## GLYMA_09G126300 Pyruvate kinase in Glycine max

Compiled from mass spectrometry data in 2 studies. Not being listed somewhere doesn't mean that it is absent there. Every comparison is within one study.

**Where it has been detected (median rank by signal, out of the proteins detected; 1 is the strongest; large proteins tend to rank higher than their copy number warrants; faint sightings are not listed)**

root [rank 2100 of 5500 (1 study)]
leaf [rank 4400 of 7200 (1 study)]

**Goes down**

flooding (2 days) vs non-flooded, in mutant line, in roots including hypocotyl of 4-day-old soybean seedlings, flooding-tolerant mutant line: 1.6-fold (n=3)